PA1140 Cupin type-2 domain-containing protein, Pseudomonas aeruginosa

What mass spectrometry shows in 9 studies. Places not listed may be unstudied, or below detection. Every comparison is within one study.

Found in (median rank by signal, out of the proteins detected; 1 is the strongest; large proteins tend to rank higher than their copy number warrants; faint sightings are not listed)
- cultured cells (Pseudomonas aeruginosa with Pseudomonas phage phiKZ)  #1000 of 2700 (1 study)
- cultured cells  #1500 of 2800 (7 studies, 610 to 2600)
- cultured cells (Pseudomonas aeruginosa with Pseudomonas phage WCHPA-P1)  #1700 of 3400 (1 study)

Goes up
- Pseudomonas aeruginosa clinical isolate LESB58 grown in cation-adjusted Mueller-Hinton broth; hydrogen peroxide (2 h) vs untreated 2 h control: 1.9x (n=4)
- Pseudomonas aeruginosa cultured in LB medium to early stationary phase; oxaborole-resistant mutant 5 vs wild type: 1.6x (n=4)

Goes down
- Pseudomonas aeruginosa PAO1 cells; 10 µM D3 vs DMSO: 1.6x (n=4)